SCO5185 Peptidase in Streptomyces coelicolor

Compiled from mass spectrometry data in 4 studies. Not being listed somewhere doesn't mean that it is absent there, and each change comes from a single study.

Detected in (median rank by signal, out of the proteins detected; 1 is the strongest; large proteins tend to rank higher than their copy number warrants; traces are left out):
• cultured cells	#820 of 1800 (3 studies, 340 to 940)

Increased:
• strain 2H1I vs wild type, in Streptomyces coelicolor colonies grown on SFM agar: 1.9x (n=3)
• strain 9H1A vs wild type, in Streptomyces coelicolor colonies grown on SFM agar: 2.3x (n=3)